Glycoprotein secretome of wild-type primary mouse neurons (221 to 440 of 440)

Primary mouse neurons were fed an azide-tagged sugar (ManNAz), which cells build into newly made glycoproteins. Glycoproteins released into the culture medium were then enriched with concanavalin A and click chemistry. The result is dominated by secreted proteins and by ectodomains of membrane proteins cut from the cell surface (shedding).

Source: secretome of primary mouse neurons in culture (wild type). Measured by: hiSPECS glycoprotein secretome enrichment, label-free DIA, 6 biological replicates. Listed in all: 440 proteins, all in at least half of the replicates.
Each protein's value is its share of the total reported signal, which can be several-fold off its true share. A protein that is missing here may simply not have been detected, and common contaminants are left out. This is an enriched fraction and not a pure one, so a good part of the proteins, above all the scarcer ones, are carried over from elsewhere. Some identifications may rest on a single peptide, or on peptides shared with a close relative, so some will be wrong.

Fatty acid-binding protein 5 (Fabp5): 0.031%, known location: cytoplasm and nucleus; Beta-galactoside alpha-2,6-sialyltransferase 2 (St6gal2): 0.031%, known location: Golgi; GDNF family receptor alpha-2 (Gfra2): 0.031%, known location: cell membrane; Peroxiredoxin-1 (Prdx1): 0.031%, known location: cytoplasm; Secretogranin-1 (Chgb): 0.031%, known location: secreted; Destrin (Dstn): 0.03%; Heat shock protein HSP 90-beta (Hsp90ab1): 0.03%, known location: cytoplasm and melanosome; Heterogeneous nuclear ribonucleoprotein A1 (Hnrnpa1): 0.03%, known location: nucleus and cytoplasm; Gamma-interferon-inducible lysosomal thiol reductase (Ifi30): 0.03%, known location: secreted and lysosome; Parkinson disease protein 7 homolog (Park7): 0.03%, known location: cell membrane and cytoplasm; Pigment epithelium-derived factor (Serpinf1): 0.03%, known location: secreted and melanosome; Lysosomal alpha-mannosidase (Man2b1): 0.029%, known location: lysosome; Dedicator of cytokinesis protein 7 (Dock7): 0.029%, known location: cell projection and axon; N-acetylglucosamine-1-phosphotransferase subunit gamma (Gnptg): 0.029%, known location: secreted and Golgi; Alpha-2,8-sialyltransferase 8B (St8sia2): 0.029%, known location: Golgi and secreted; Frizzled-7 (Fzd7/Fzd2): 0.028%, known location: cell membrane and endosome membrane; Seizure 6-like protein (Sez6l): 0.028%, known location: cell membrane and endoplasmic reticulum; Acetylcholinesterase (Ache): 0.028%, known location: synapse and secreted; Nectin-1 (Nectin1): 0.027%, known location: cell membrane and cell junction; Delta and Notch-like epidermal growth factor-related receptor (Dner): 0.027%, known location: cell membrane; Netrin-G1 (Ntng1): 0.027%, known location: cell membrane.
F-box only protein 50 (Nccrp1): 0.027%, known location: cytoplasm; Adhesion G protein-coupled receptor B3 (Adgrb3): 0.027%, known location: cell membrane; Semaphorin-3E (Sema3e): 0.026%, known location: secreted; Heterogeneous nuclear ribonucleoprotein A3 (Hnrnpa3): 0.026%, known location: nucleus; Protein Z-dependent protease inhibitor (Serpina10): 0.026%, known location: secreted; High mobility group protein B3 (Hmgb3): 0.025%, known location: nucleus and chromosome; Beta-1,3-N-acetylglucosaminyltransferase lunatic fringe (Lfng): 0.025%, known location: Golgi; Semaphorin-4G (Sema4g): 0.025%, known location: cell membrane; Thy-1 membrane glycoprotein (Thy1): 0.025%, known location: cell membrane; Heterogeneous nuclear ribonucleoproteins A2/B1 (Hnrnpa2b1): 0.024%, known location: nucleus and nucleoplasm; Collagen alpha-1(VI) chain (Col6a1): 0.024%, known location: secreted and extracellular space; VPS10 domain-containing receptor SorCS1 (Sorcs1): 0.024%, known location: membrane; Collagen alpha-1(V) chain (Col5a1): 0.024%, known location: secreted and extracellular space; Sodium channel regulatory subunit beta-3 (Scn3b): 0.024%, known location: cell membrane; Roundabout homolog 2 (Robo2): 0.023%, known location: membrane; Extracellular serine/threonine protein kinase FAM20C (Fam20c): 0.023%, known location: Golgi and secreted; Adhesion G protein-coupled receptor L1 (Adgrl1): 0.023%, known location: cell membrane and cell projection; Histone H4 (H4c1): 0.023%, known location: nucleus and chromosome; Glia-derived nexin (Serpine2): 0.023%, known location: secreted and extracellular space; Phosphatidylinositol 3,4,5-trisphosphate-dependent Rac exchanger 2 protein (Prex2): 0.023%; Transketolase (Tkt): 0.023%.
Chromobox protein homolog 1 (Cbx1): 0.022%, known location: nucleus; Macrophage migration inhibitory factor (Mif): 0.022%, known location: secreted and cytoplasm; Autotaxin (Enpp2): 0.022%, known location: secreted; Cadherin-4 (Cdh4): 0.022%, known location: cell membrane; Calsyntenin-3 (Clstn3): 0.022%, known location: postsynaptic cell membrane and endoplasmic reticulum; Contactin-associated protein like 5-1 (Cntnap5a): 0.022%, known location: membrane; Neural cell adhesion molecule 1 (Ncam1): 0.022%, known location: cell membrane; Carboxypeptidase D (Cpd): 0.021%, known location: cell membrane; Protein canopy homolog 3 (Cnpy3): 0.021%, known location: endoplasmic reticulum; Inter-alpha-trypsin inhibitor heavy chain H5 (Itih5): 0.021%, known location: secreted; Vascular endothelial growth factor A, long form (Vegfa): 0.021%, known location: cytoplasm and nucleus; DnaJ homolog subfamily B member 11 (Dnajb11): 0.021%, known location: endoplasmic reticulum; Histone H2A type 1-B (H2ac4/H2ac6/H2ac7/…): 0.021%, known location: nucleus and chromosome; Prolow-density lipoprotein receptor-related protein 1 (Lrp1): 0.021%, known location: cell membrane and membrane; Membrane-bound transcription factor site-1 protease (Mbtps1): 0.02%, known location: endoplasmic reticulum and Golgi; CD44 antigen (Cd44): 0.02%, known location: cell membrane and cell projection; Ephrin type-A receptor 5 (Epha5): 0.02%, known location: cell membrane and cell projection; Major prion protein (Prnp): 0.02%, known location: cell membrane and Golgi; Transmembrane protein 108 (Tmem108): 0.02%, known location: membrane and postsynaptic density; Adenosine 5'-monophosphoramidase HINT1 (Hint1): 0.02%, known location: cytoplasm and nucleus; Vitrin (Vit): 0.02%, known location: secreted and extracellular space.
N-acetylgalactosamine-6-sulfatase (Galns): 0.02%, known location: lysosome; 14-3-3 protein theta (Ywhaq): 0.02%, known location: cytoplasm; Attractin-like protein 1 (Atrnl1): 0.02%, known location: cell membrane; Collagen alpha-1(II) chain (Col2a1): 0.02%, known location: secreted and extracellular space; Alpha-enolase (Eno1): 0.02%, known location: cytoplasm and cell membrane; Endoplasmic reticulum chaperone BiP (Hspa5): 0.02%, known location: endoplasmic reticulum and melanosome; Actin, aortic smooth muscle (Acta2/Actg2/Actc1/…): 0.02%, known location: cytoplasm and cytoskeleton; Catalase (Cat): 0.019%, known location: peroxisome; Insulin-like growth factor-binding protein 5 (Igfbp5): 0.019%, known location: secreted and cytoplasm; Complement C4-B (C4b): 0.019%, known location: secreted and cell surface; Laminin subunit alpha-2 (Lama2): 0.019%, known location: secreted and extracellular space; Beta-1,4 N-acetylgalactosaminyltransferase 1 (B4galnt1): 0.019%, known location: Golgi; Progranulin (Grn): 0.019%, known location: secreted and lysosome; Protein disulfide-isomerase A3 (Pdia3): 0.019%, known location: endoplasmic reticulum and melanosome; Interleukin-1 receptor accessory protein (Il1rap): 0.018%, known location: cell membrane and secreted; Heterogeneous nuclear ribonucleoprotein K (Hnrnpk): 0.018%, known location: cytoplasm and nucleus; Secretogranin-3 (Scg3): 0.018%, known location: cytoplasmic vesicle and secretory vesicle; Neurogenic locus notch homolog protein 2 (Notch2): 0.018%, known location: cell membrane and nucleus; Receptor-type tyrosine-protein phosphatase mu (Ptprm): 0.018%, known location: cell membrane; Serine protease 23 (Prss23): 0.017%, known location: secreted; Disintegrin and metalloproteinase domain-containing protein 22 (Adam22): 0.017%, known location: cell membrane and cell projection.
Retinoid-inducible serine carboxypeptidase (Scpep1): 0.017%, known location: secreted; Hepatoma-derived growth factor (Hdgf): 0.017%, known location: nucleus and cytoplasm; Integral membrane protein 2B (Itm2b): 0.017%, known location: Golgi and cell membrane; Tropomyosin alpha-3 chain (Tpm3): 0.017%, known location: cytoplasm and cytoskeleton; Leucine-rich repeat transmembrane neuronal protein 2 (Lrrtm2): 0.016%, known location: cell membrane and postsynaptic cell membrane; Versican core protein (Vcan): 0.016%, known location: secreted and extracellular space; Cartilage oligomeric matrix protein (Comp): 0.016%, known location: secreted and extracellular space; Protein CREG1 (Creg1): 0.015%, known location: secreted; Splicing factor, proline- and glutamine-rich (Sfpq): 0.015%, known location: nucleus and cytoplasm; Discoidin, CUB and LCCL domain-containing protein 2 (Dcbld2): 0.015%, known location: membrane; Ciliary neurotrophic factor receptor subunit alpha (Cntfr): 0.014%, known location: cell membrane; Beta-hexosaminidase subunit alpha (Hexa): 0.014%, known location: lysosome; Serine protease inhibitor A3N (Serpina3n): 0.014%, known location: secreted; Collagen alpha-1(XII) chain (Col12a1): 0.014%, known location: secreted and extracellular space; RNA-binding protein EWS (Ewsr1): 0.014%, known location: nucleus and cytoplasm; Lysosomal Pro-X carboxypeptidase (Prcp): 0.014%, known location: lysosome; Neural cell adhesion molecule 2 (Ncam2): 0.014%, known location: cell membrane; Tripeptidyl-peptidase 1 (Tpp1): 0.014%, known location: lysosome and melanosome; Cochlin (Coch): 0.014%, known location: secreted and extracellular space; Thioredoxin (Txn): 0.014%, known location: nucleus and cytoplasm; Matrix metalloproteinase-24 (Mmp24): 0.013%, known location: cell membrane and Golgi.
Fibrillin-1 (Fbn1): 0.013%, known location: secreted and extracellular space; Cerebellin-1 (Cbln1): 0.013%, known location: secreted and postsynaptic cell membrane; Receptor-type tyrosine-protein phosphatase T (Ptprt): 0.013%, known location: membrane; Syntaxin-1B (Stx1b): 0.013%, known location: membrane; Calsyntenin-1 (Clstn1): 0.012%, known location: postsynaptic cell membrane and endoplasmic reticulum; Sialate O-acetylesterase (Siae): 0.012%, known location: lysosome and cytoplasm; BMP/retinoic acid-inducible neural-specific protein 1 (Brinp1): 0.012%, known location: cytoplasm; L-lactate dehydrogenase C chain (Ldhc/Ldha/Ldhb): 0.012%, known location: cytoplasm; Poly(rC)-binding protein 1 (Pcbp1): 0.012%, known location: nucleus and cytoplasm; SPARC-related modular calcium-binding protein 1 (Smoc1): 0.012%, known location: secreted and extracellular space; 14-3-3 protein sigma (Sfn): 0.012%, known location: cytoplasm and nucleus; Low-density lipoprotein receptor (Ldlr): 0.012%, known location: cell membrane and membrane; Alpha-1,6-mannosyl-glycoprotein 2-beta-N-acetylglucosaminyltransferase (Mgat2): 0.012%, known location: Golgi; Matrin-3 (Matr3): 0.012%, known location: nucleus; SPARC-like protein 1 (Sparcl1): 0.012%, known location: secreted and extracellular space; Plexin-A2 (Plxna2): 0.011%, known location: cell membrane; Ethanolamine-phosphate phospho-lyase (Etnppl): 0.011%, known location: mitochondrion; Podocalyxin-like protein 2 (Podxl2): 0.011%, known location: membrane; Lactadherin (Mfge8): 0.011%, known location: membrane and secreted; SLIT and NTRK-like protein 3 (Slitrk3): 0.011%, known location: membrane; Acid ceramidase (Asah1): 0.011%, known location: lysosome and secreted.
Arylsulfatase K (Arsk): 0.011%, known location: secreted and lysosome; Ig kappa chain V-II region 26-10 (P01631): 0.011%; Ectonucleotide pyrophosphatase/phosphodiesterase family member 5 (Enpp5): 0.01%, known location: secreted and membrane; Sialidase-1 (Neu1): 0.01%, known location: lysosome and cell membrane; Contactin-3 (Cntn3): 0.01%, known location: cell membrane; Protein sidekick-1 (Sdk1): 0.01%, known location: cell membrane and synapse; Disintegrin and metalloproteinase domain-containing protein 10 (Adam10): 0.01%, known location: cell membrane and Golgi; Glutaminyl-peptide cyclotransferase (Qpct): 0.01%, known location: secreted; Dihydropyrimidinase-related protein 3 (Dpysl3): 0.0099%, known location: cytoplasm and cell projection; Ephrin type-B receptor 3 (Ephb3): 0.0099%, known location: cell membrane and cell projection; Heterogeneous nuclear ribonucleoprotein H (Hnrnph1/Hnrnph2): 0.0099%, known location: nucleus and nucleoplasm; Epsilon-sarcoglycan (Sgce): 0.0096%, known location: cell membrane and sarcolemma; Prostaglandin-H2 D-isomerase (Ptgds): 0.0095%, known location: rough endoplasmic reticulum and nucleus; Brother of CDO (Boc): 0.0095%, known location: membrane; Plexin-A1 (Plxna1): 0.0094%, known location: cell membrane; Leucine-rich repeat and fibronectin type-III domain-containing protein 4 (Lrfn4): 0.0094%, known location: membrane; Single-pass membrane and coiled-coil domain-containing protein 2 (Smco2): 0.0091%, known location: membrane; Alpha-N-acetylneuraminide alpha-2,8-sialyltransferase (St8sia1): 0.0087%, known location: Golgi; Eukaryotic translation initiation factor 2 subunit 2 (Eif2s2): 0.0085%, known location: cytoplasm and cytosol; Leukemia inhibitory factor receptor (Lifr): 0.0083%, known location: cell membrane and secreted; Intercellular adhesion molecule 5 (Icam5): 0.0081%, known location: membrane.
Semaphorin-3A (Sema3a): 0.0081%, known location: secreted; Multiple epidermal growth factor-like domains protein 6 (Megf6): 0.008%, known location: secreted; Protein HEG homolog 1 (Heg1): 0.0074%, known location: cell membrane and cell junction; Inhibin beta A chain (Inhba): 0.0074%, known location: secreted; Astrotactin-1 (Astn1): 0.0073%, known location: cell membrane and perikaryon; Voltage-dependent calcium channel subunit alpha-2/delta-1 (Cacna2d1): 0.0071%, known location: membrane and cell membrane; OTU domain-containing protein 6A (Otud6a): 0.007%; D-glucuronyl C5-epimerase (Glce): 0.0068%, known location: Golgi; Ephrin type-B receptor 2 (Ephb2): 0.0068%, known location: cell membrane and cell projection; Peroxiredoxin-6 (Prdx6): 0.0065%, known location: cytoplasm and lysosome; Microtubule-associated protein 1B (Map1b): 0.0065%, known location: cytoplasm and cytoskeleton; Lysyl oxidase homolog 3 (Loxl3): 0.0064%, known location: secreted and extracellular space; Sulfhydryl oxidase 1 (Qsox1): 0.0062%, known location: Golgi and secreted; Lysosomal phospholipase A and acyltransferase (Pla2g15): 0.0062%, known location: secreted and lysosome; Twisted gastrulation protein homolog 1 (Twsg1): 0.0062%, known location: secreted; Histidine ammonia-lyase (Hal): 0.006%; Semaphorin-4D (Sema4d): 0.006%, known location: cell membrane; Reelin (Reln): 0.0059%, known location: secreted and extracellular space; Myosin-7B (Myh7b/Myh3): 0.0059%, known location: membrane; Gasdermin-A (Gsdma): 0.0058%, known location: cytoplasm and perinuclear region; Dipeptidyl peptidase 2 (Dpp7): 0.0058%, known location: lysosome and cytoplasmic vesicle.
Macrophage colony-stimulating factor 1 (Csf1): 0.0056%, known location: cell membrane and secreted; SLIT and NTRK-like protein 5 (Slitrk5): 0.0055%, known location: membrane; Immunoglobulin superfamily DCC subclass member 4 (Igdcc4): 0.0055%, known location: cell membrane; 14-3-3 protein zeta/delta (Ywhaz): 0.0055%, known location: cytoplasm and melanosome; Reversion-inducing cysteine-rich protein with Kazal motifs (Reck): 0.0054%, known location: cell membrane; Alpha-N-acetylgalactosaminide alpha-2,6-sialyltransferase 5 (St6galnac5): 0.0052%, known location: Golgi; Chromobox protein homolog 3 (Cbx3): 0.0051%, known location: nucleus; Thrombospondin type-1 domain-containing protein 7A (Thsd7a): 0.005%, known location: cell membrane and cell projection; Protein sidekick-2 (Sdk2): 0.0049%, known location: cell membrane and synapse; Spondin-1 (Spon1): 0.0047%, known location: secreted and extracellular space; Arylsulfatase A (Arsa): 0.0047%, known location: endoplasmic reticulum and lysosome; Interleukin-6 receptor subunit beta (Il6st): 0.0047%, known location: cell membrane; Vasorin (Vasn): 0.0047%, known location: membrane; Large ribosomal subunit protein P2 (Rplp2): 0.0046%; Elongation factor 2 (Eef2): 0.0046%, known location: cytoplasm and nucleus; Fibromodulin (Fmod): 0.0045%, known location: secreted and extracellular space; Semaphorin-5A (Sema5a): 0.0044%, known location: membrane; Heparan-sulfate 6-O-sulfotransferase 3 (Hs6st3): 0.0044%, known location: membrane; Brain acid soluble protein 1 (Basp1): 0.0042%, known location: cell membrane and cell projection; VPS10 domain-containing receptor SorCS3 (Sorcs3): 0.0042%, known location: cell membrane and synaptic cell membrane; Leucine-rich repeat transmembrane protein FLRT3 (Flrt3): 0.0041%, known location: cell membrane and presynaptic cell membrane.
Protein S100-A14 (S100a14): 0.004%, known location: cytoplasm; Plexin-A4 (Plxna4): 0.004%, known location: cell membrane; Mast/stem cell growth factor receptor Kit (Kit): 0.0039%, known location: cell membrane and cytoplasm; Contactin-4 (Cntn4): 0.0039%, known location: cell membrane and secreted; Hyaluronidase-1 (Hyal1): 0.0038%, known location: secreted and lysosome; Serine protease inhibitor A3K (Serpina3k): 0.0037%, known location: secreted; Netrin receptor UNC5D (Unc5d): 0.0036%, known location: cell membrane; Small ribosomal subunit protein RACK1 (Rack1): 0.0035%, known location: cell membrane and cytoplasm; MAM domain-containing glycosylphosphatidylinositol anchor protein 1 (Mdga1): 0.0035%, known location: cell membrane; Hepatic and glial cell adhesion molecule (Hepacam): 0.0031%, known location: cytoplasm and cell membrane; Beta-1,3-glucosyltransferase (B3glct): 0.0029%, known location: endoplasmic reticulum; Semaphorin-3F (Sema3f): 0.0028%, known location: secreted; Endoplasmic reticulum aminopeptidase 1 (Erap1): 0.0025%, known location: endoplasmic reticulum; Cell adhesion molecule DSCAML1 (Dscaml1): 0.0025%, known location: cell membrane and synapse; Cyclic AMP-dependent transcription factor ATF-6 beta (Atf6b): 0.0024%, known location: endoplasmic reticulum and nucleus; Heat shock 70 kDa protein 13 (Hspa13): 0.0022%, known location: microsome and endoplasmic reticulum; Laminin subunit beta-2 (Lamb2): 0.0022%, known location: secreted and extracellular space; Exostosin-like 3 (Extl3): 0.002%, known location: endoplasmic reticulum and Golgi; Tyrosine-protein kinase receptor TYRO3 (Tyro3): 0.0019%, known location: cell membrane; High mobility group protein B1 (Hmgb1): 0.0016%, known location: nucleus and cytoplasm; Laminin subunit alpha-5 (Lama5): 0.0015%, known location: secreted and extracellular space.
Leucine-rich repeat and immunoglobulin-like domain-containing nogo receptor-interacting protein 2 (Lingo2): 0.0014%, known location: membrane; Slit homolog 3 protein (Slit3): 0.0014%, known location: secreted; Protein Wnt-7b (Wnt7b): 0.0013%, known location: secreted and extracellular space; Protein Wnt-7a (Wnt7a): 0.0012%, known location: secreted and extracellular space; Leukocyte surface antigen CD47 (Cd47): 0.0012%, known location: cell membrane; CUB and sushi domain-containing protein 3 (Csmd3): 0.0011%, known location: cell membrane; Protein jagged-1 (Jag1): 0.0011%, known location: membrane and cell membrane; 45 kDa calcium-binding protein (Sdf4): 0.00094%, known location: Golgi; Beta-galactoside alpha-2,6-sialyltransferase 1 (St6gal1): 0.00082%, known location: Golgi and secreted; Prelamin-A/C (Lmna): 0.00064%, known location: nucleus and nucleoplasm.